# Mmp25 (Matrix metalloproteinase-25), Mus musculus

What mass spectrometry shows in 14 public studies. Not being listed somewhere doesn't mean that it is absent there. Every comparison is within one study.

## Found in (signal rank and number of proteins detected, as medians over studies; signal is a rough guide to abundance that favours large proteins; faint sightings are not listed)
* bone marrow neutrophils | #680 of 4000 (3 studies, 600 to 2000)
* lung neutrophils | #1400 of 4000 (2 studies, 1100 to 1700)
* synovial fluid | #1300 of 2000 (1 study)
* blood myeloid cells | #2300 of 6000 (1 study)
* bone marrow | #3500 of 7600 (2 studies, 3300 to 3800)
* forearm bone | #3600 of 6400 (1 study)
* pelvis | #3600 of 6100 (1 study)
* femur | #3700 of 6200 (1 study)
* γδT17 cells | #3800 of 6100 (1 study)

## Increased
* DSS colitis day 10 vs healthy [decellularized extracellular matrix of colon from mice]: 2.7× (n=5)
* 48 h of epiblast-like cell induction vs untreated [mouse embryonic stem cells (E14TG2a) differentiated towards epiblast-like cells]: quantified only in 48 h (n=4)
* 72 h of epiblast-like cell induction vs untreated [mouse embryonic stem cells (E14TG2a) differentiated towards epiblast-like cells]: quantified only in 72 h (n=4)

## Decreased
* 14-week-old vs 4-week-old females [sciatic nerve of C57BL/6J mice]: 2.7× (n=3)

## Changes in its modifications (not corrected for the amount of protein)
* Y493 phosphotyrosine (Q3U435): Fgfr2 lacking exon 18 vs full-length Fgfr2 [mouse NMuMG mammary epithelial cells stably expressing the indicated construct]: 6.1× lower (n=3)